**Uncharacterized protein (CD630_32900) in Clostridioides difficile**

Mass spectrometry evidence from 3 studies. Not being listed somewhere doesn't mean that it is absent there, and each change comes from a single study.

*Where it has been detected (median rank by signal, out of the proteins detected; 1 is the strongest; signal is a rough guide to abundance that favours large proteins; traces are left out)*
• cultured cells (Clostridioides difficile with Agathobacter rectalis)  rank 700 of 1700 (1 study)
• cultured cells  rank 930 of 1600 (3 studies, 660 to 1100)

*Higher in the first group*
• co-culture with Agathobacter rectalis vs mono-culture [Clostridioides difficile 630 grown anaerobically in mGAM medium]: 2.1× (n=4)